**SusD homolog (BT_4246), Bacteroides thetaiotaomicron**

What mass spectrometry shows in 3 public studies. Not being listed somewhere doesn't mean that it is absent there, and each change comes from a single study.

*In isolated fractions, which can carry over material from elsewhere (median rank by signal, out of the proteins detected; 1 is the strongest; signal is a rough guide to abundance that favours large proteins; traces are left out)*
- cultured cells, outer membrane vesicles | #130 of 760 (1 study)

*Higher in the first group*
- Bacteroides thetaiotaomicron VPI-5482 cultures in minimal medium; egg-white protein vs glucose as sole carbon source: quantified only in Egg white (n=3)
- Bacteroides thetaiotaomicron VPI-5482 cultures in minimal medium; mucin vs glucose as sole carbon source: quantified only in Mucin (n=3)
- whole cells of Bacteroides thetaiotaomicron VPI-5482; BT1221 (G6PDH) deletion vs wild type: 1.6x (n=6)
- whole cells of Bacteroides thetaiotaomicron VPI-5482; rokA (glucokinase) deletion vs wild type: 7.3x (n=5)
- whole cells of Bacteroides thetaiotaomicron VPI-5482; rokA deletion in ppGpp0 background vs ppGpp0 alone: 9.8x (n=6)

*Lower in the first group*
- outer membrane vesicles from cultures of Bacteroides thetaiotaomicron VPI-5482; glucose-6-phosphate dehydrogenase (BT1221) deletion vs wild type: 15x (n=5)